Hypothalamus proteome of juvenile female rhesus macaques (rows 1–224 of 6068)

Hypothalamus was sampled from juvenile female rhesus macaques about 3 years old. This small region at the base of the forebrain controls hormone release and homeostasis. Proteins were quantified label-free by data-independent acquisition.

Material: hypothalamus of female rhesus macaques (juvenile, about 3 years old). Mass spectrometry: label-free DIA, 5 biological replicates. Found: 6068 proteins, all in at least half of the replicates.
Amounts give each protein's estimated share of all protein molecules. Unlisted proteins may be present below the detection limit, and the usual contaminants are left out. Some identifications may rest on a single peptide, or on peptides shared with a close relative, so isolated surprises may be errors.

GFAP Glial fibrillary acidic protein; 7.2%
PLP1 Myelin proteolipid protein; 6%
MBP Myelin basic protein; 5.1%
A0A1D5QYU3; 3.7%
F7B0T9; 2.7%
A0A1D5Q9B4; 2.4%
A0A1D5Q7K7; 2.4%
GAPDH Glyceraldehyde-3-phosphate dehydrogenase; 1.3%
ATP1A2 Sodium/potassium-transporting ATPase subunit alpha; 1.3%
TUBB1 Tubulin beta chain; 1.1%
CNP 2',3'-cyclic-nucleotide 3'-phosphodiesterase; 0.94%
F6Y4T3; 0.79%
PKM2 Pyruvate kinase; 0.77%
A0A1D5QW32; 0.73%
F6QAX2 Tubulin beta chain; 0.71%
ATP5F1B ATP synthase subunit beta; 0.64%
ATP5F1A ATP synthase subunit alpha; 0.54%
YWHAZ 14-3-3 protein zeta/delta; 0.51%
GNB2 Guanine nucleotide-binding protein G(I)/G(S)/G(T) subunit beta-2; 0.51%
LOC722929 Tubulin beta chain; 0.51%
EGK_05375 Malate dehydrogenase; 0.51%
A0A1D5Q8M5; 0.49%
NEFL Neurofilament light polypeptide; 0.47%
EGK_00189 phosphopyruvate hydratase; 0.47%
LOC700393 Actin, cytoplasmic 1; 0.47%
A0A1D5QRV5; 0.46%
BASP1 Brain abundant membrane attached signal protein 1; 0.42%
HSPA8 Heat shock cognate 71 kDa protein; 0.41%
ATP1B1 Sodium/potassium-transporting ATPase subunit beta; 0.41%
INA Vimentin; 0.4%
UCHL1 Ubiquitin carboxyl-terminal hydrolase; 0.39%
PEBP1 Phosphatidylethanolamine-binding protein 1; 0.39%
TPI1 Triosephosphate isomerase; 0.39%
MDH2 Malate dehydrogenase; 0.38%
EGK_14422 Tubulin beta chain; 0.37%
GNAI2 Guanine nucleotide-binding protein G(i) subunit alpha-2; 0.34%
F6SYJ3; 0.33%
HSP90AB1 Heat shock protein 90 alpha family class B member 1; 0.32%
F6WHL1; 0.32%
TUBB4A Tubulin beta chain; 0.31%
A0A1D5QP80; 0.3%
MOG Myelin-oligodendrocyte glycoprotein; 0.29%
EGK_01542 Heat shock 70 kDa protein 6; 0.28%
LDHB L-lactate dehydrogenase; 0.28%
F7HDP8; 0.28%
LDHA L-lactate dehydrogenase; 0.28%
EGK_15803 Albumin; 0.27%
YWHAG 14-3-3 protein gamma; 0.26%
THY1 Thy-1 membrane glycoprotein; 0.25%
EGK_09600 Peptidyl-prolyl cis-trans isomerase; 0.24%
SOD1 Superoxide dismutase [Cu-Zn]; 0.23%
TUBA4A Tubulin alpha chain; 0.23%
A0A1D5QJ49; 0.23%
A0A1D5RBZ3; 0.23%
ATP1A3 Sodium/potassium-transporting ATPase subunit alpha; 0.23%
GLUD1 Glutamate dehydrogenase 1, mitochondrial; 0.22%
GNAO1 Guanine nucleotide-binding protein G(o) subunit alpha; 0.22%
A0A1D5RC92; 0.22%
TPPP Tubulin polymerization-promoting protein; 0.21%
NCAM1 Neural cell adhesion molecule 1; 0.21%
SFN 14-3-3 protein sigma; 0.21%
GNB1 Guanine nucleotide-binding protein G(I)/G(S)/G(T) subunit beta-1; 0.2%
DGKA Diacylglycerol kinase; 0.2%
ENO2 phosphopyruvate hydratase; 0.2%
EEF1A1 Elongation factor 1-alpha; 0.19%
TUBB2B Tubulin beta chain; 0.19%
YWHAE 14-3-3 protein epsilon; 0.19%
PRDX2 Peroxiredoxin-2; 0.19%
MT-CO2 Cytochrome c oxidase subunit 2; 0.18%
A0A1D5RDJ3; 0.18%
GPM6A Neuronal membrane glycoprotein M6-a; 0.18%
STXBP1 Syntaxin-binding protein 1; 0.17%
EGK_02753 Tubulin alpha chain; 0.17%
CRMP1 Dihydropyrimidinase-related protein 1; 0.17%
GOT2 Aspartate aminotransferase; 0.17%
PRDX5 Peroxiredoxin-5; 0.16%
EGK_19750 Prosaposin; 0.16%
EGK_20446 Synapsin-1; 0.16%
GDI2 Rab GDP dissociation inhibitor; 0.16%
DONSON ATP synthase peripheral stalk subunit OSCP, mitochondrial; 0.16%
SPTBN1 Spectrin beta chain; 0.16%
F7H4H9; 0.16%
VDAC2 Non-selective voltage-gated ion channel VDAC2; 0.16%
MAPT Microtubule-associated protein; 0.16%
PGAM1 Phosphoglycerate mutase; 0.16%
F7EMX4; 0.15%
CS Citrate synthase; 0.15%
A0A1D5QZX6; 0.15%
ACO2 Aconitate hydratase, mitochondrial; 0.15%
TRAP1 Heat shock protein 75 kDa, mitochondrial; 0.15%
HK1 hexokinase; 0.15%
GOT1 Aspartate aminotransferase; 0.15%
SLC25A4 ADP/ATP translocase; 0.15%
NME2 Nucleoside diphosphate kinase; 0.15%
CYCS Cytochrome c; 0.15%
PRDX6 Peroxiredoxin-6; 0.14%
H9H2T9; 0.14%
EGK_06583 Hemoglobin epsilon chain; 0.14%
A0A1D5R3S0; 0.14%
RAC1 small monomeric GTPase; 0.14%
A0A1D5R944; 0.14%
RAB1B small monomeric GTPase; 0.14%
SLC25A3 Solute carrier family 25 member 3; 0.13%
RAB33B small monomeric GTPase; 0.13%
ATP1A1 Sodium/potassium-transporting ATPase subunit alpha; 0.13%
PRDX1 Peroxiredoxin-1; 0.13%
UQCRC1 Cytochrome b-c1 complex subunit 1, mitochondrial; 0.13%
A0A1D5Q7F7; 0.12%
SNCB Beta-synuclein; 0.12%
SOD2 Superoxide dismutase [Mn], mitochondrial; 0.12%
F6SAK8; 0.12%
VIM Vimentin; 0.12%
PGK1 Phosphoglycerate kinase; 0.12%
A0A1D5RAL5; 0.12%
HSPD1 60 kDa heat shock protein, mitochondrial; 0.12%
RAB15 Ras-related protein Rab-15; 0.12%
ENO3 Beta-enolase; 0.12%
A0A1D5QPJ7; 0.12%
CD22 Myelin-associated glycoprotein; 0.11%
CLTC Clathrin heavy chain; 0.11%
F7HJS5; 0.11%
GLUL Glutamine synthetase; 0.11%
SYN1 Synapsin-1; 0.11%
SYP Synaptophysin; 0.11%
EGK_21329 SCP2 domain-containing protein; 0.11%
CKMT1A Creatine kinase U-type, mitochondrial; 0.1%
ATP6V1B2 Vacuolar proton pump subunit B; 0.1%
SNCG Gamma-synuclein; 0.1%
COX5A Cytochrome c oxidase subunit 5A, mitochondrial; 0.1%
YWHAB 14-3-3 protein beta/alpha; 0.1%
CNTN1 Contactin-1; 0.1%
SEPT7 Septin; 0.1%
F6S099; 0.1%
CFL1 Cofilin 1; 0.1%
EGK_17651 Pyruvate kinase; 0.1%
GDI1 Rab GDP dissociation inhibitor; 0.1%
SLC1A2 Amino acid transporter; 0.098%
STX1B Syntaxin-1B; 0.097%
ARF1 ADP-ribosylation factor; 0.097%
BCAN Brevican core protein; 0.095%
A0A1D5QH73; 0.095%
SLC1A3 Amino acid transporter; 0.095%
VDAC3 Non-selective voltage-gated ion channel VDAC3; 0.094%
NDUFA4 Cytochrome c oxidase subunit NDUFA4; 0.092%
F6QR30; 0.092%
UBE2N E2 ubiquitin-conjugating enzyme; 0.091%
FANCI FA complementation group I; 0.09%
MAOB Amine oxidase; 0.09%
F7HI62 Microtubule-associated proteins 1A/1B light chain 3B; 0.088%
NEFH Uncharacterized protein; 0.088%
EGK_00179 V-SNARE coiled-coil homology domain-containing protein; 0.088%
CAMK2A calcium/calmodulin-dependent protein kinase; 0.086%
MAP2 Microtubule-associated protein; 0.085%
ANXA6 Annexin; 0.085%
A0A1D5QMW6; 0.084%
COX6B1 Cytochrome c oxidase subunit 6B1; 0.083%
F7EW39; 0.083%
SNCA Alpha-synuclein; 0.082%
F7G702; 0.082%
DDAH1 Dimethylarginine dimethylaminohydrolase 1; 0.081%
ABAT 4-aminobutyrate aminotransferase; 0.081%
PRDX3 Thioredoxin-dependent peroxide reductase, mitochondrial; 0.081%
EGK_17828 Isocitrate dehydrogenase [NADP]; 0.08%
A0A1D5Q5I8; 0.08%
A0A1D5QCV8; 0.08%
A0A1D5QS02; 0.077%
MAP6 Microtubule-associated protein 6 isoform 2; 0.076%
ATP6V0D1 V-type proton ATPase subunit; 0.076%
STK11 ATP synthase F(1) complex subunit delta, mitochondrial; 0.076%
GSTP1 Glutathione S-transferase; 0.075%
GPI Glucose-6-phosphate isomerase; 0.075%
PPP3CA Serine/threonine-protein phosphatase; 0.074%
SYN2 Synapsin-2; 0.074%
F7B4B7; 0.073%
GTF3C4 Ral transcription factor IIIC subunit 4; 0.073%
PACSIN1 Protein kinase C and casein kinase substrate in neurons protein 1; 0.073%
DLAT Dihydrolipoamide acetyltransferase component of pyruvate dehydrogenase complex; 0.073%
HSPCA Heat shock 90kDa protein 1, alpha; 0.073%
ANXA5 Annexin; 0.073%
ATP5PD ATP synthase peripheral stalk subunit d, mitochondrial; 0.073%
TNR Tenascin-R; 0.072%
A0A1D5QP73; 0.072%
ACTA2 Actin, cytoplasmic 1; 0.071%
SYT1 Synaptotagmin; 0.07%
A0A1D5R071; 0.069%
A0A1D5QNQ0; 0.069%
PYGM Alpha-1,4 glucan phosphorylase; 0.069%
LOC114669858 Creatine kinase U-type, mitochondrial; 0.068%
PCMT1 Protein-L-isoaspartate O-methyltransferase; 0.068%
A0A1D5R544; 0.068%
ATP6V1A V-type proton ATPase catalytic subunit A; 0.068%
LOC705178 Cytochrome b-c1 complex subunit Rieske, mitochondrial; 0.068%
A0A1D5R999; 0.067%
OMG Oligodendrocyte-myelin glycoprotein; 0.067%
A0A1D5R4U5; 0.067%
A0A1D5Q193; 0.067%
CEND1 Cell cycle exit and neuronal differentiation protein 1; 0.067%
LSAMP Limbic system associated membrane protein; 0.066%
HSPA9 Stress-70 protein, mitochondrial; 0.066%
PFN1 Profilin; 0.065%
MT1E Metallothionein; 0.065%
EGK_16567 Microtubule-associated protein 1B; 0.064%
SUCLA2 Succinate--CoA ligase [ADP-forming] subunit beta, mitochondrial; 0.064%
RAN GTP-binding nuclear protein Ran; 0.064%
CRYM Ketimine reductase mu-crystallin; 0.064%
SRI Sorcin; 0.064%
A0A1D5QUF4; 0.064%
UQCRC2 Ubiquinol-cytochrome c reductase core protein II; 0.063%
ATP6 ATP synthase subunit a; 0.062%
TUFM Elongation factor Tu; 0.062%
PFKP ATP-dependent 6-phosphofructokinase; 0.062%
RAB3D Ras-related protein Rab-3; 0.062%
CALM1 EF-hand calcium-binding domain-containing protein 11; 0.062%
IGSF8 Immunoglobulin superfamily member 8; 0.061%
FSCN1 Fascin; 0.061%
YWHAH 14-3-3 protein eta; 0.061%
NFASC Neurofascin isoform 3; 0.061%
LANCL1 Glutathione S-transferase LANCL1; 0.061%
F7HUE5; 0.06%
CKM Creatine kinase M-type; 0.06%
A0A1D5RIA2; 0.06%
A0A1D5QWZ3; 0.06%
ACOT7 palmitoyl-CoA hydrolase; 0.059%
ATP1B2 Sodium/potassium-transporting ATPase subunit beta; 0.059%

GFAP, PLP1 and MBP lead the list, which fits the hypothalamus: it holds many astrocytes and is crossed by myelinated fibre tracts.